## Macaca fascicularis EIF6 (Eukaryotic translation initiation factor 6)

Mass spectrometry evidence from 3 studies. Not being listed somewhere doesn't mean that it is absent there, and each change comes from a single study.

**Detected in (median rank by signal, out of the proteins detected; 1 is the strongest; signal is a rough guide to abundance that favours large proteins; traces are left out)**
spinal cord  #1000 of 5200 (1 study)
liver  #1300 of 4300 (1 study)
cerebral cortex  #3000 of 5300 (1 study)

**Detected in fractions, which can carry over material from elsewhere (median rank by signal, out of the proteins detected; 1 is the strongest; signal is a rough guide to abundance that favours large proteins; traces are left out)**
cerebral cortex, synaptosomes  #1900 of 7900 (1 study)